LMNB1 Lamin B1 in Chlorocebus sabaeus [A0A0D9RPS0]

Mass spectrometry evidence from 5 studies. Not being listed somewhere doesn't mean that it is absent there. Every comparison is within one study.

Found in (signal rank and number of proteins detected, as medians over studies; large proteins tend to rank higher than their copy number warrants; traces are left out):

- COS-7 cells	#260 of 7900 (1 study)
- Vero E6 cells (Chlorocebus sabaeus with Severe acute respiratory syndrome coronavirus 2)	#400 of 4300 (4 studies, 200 to 530)
- Vero E6 cells	#500 of 5100 (2 studies, 450 to 550)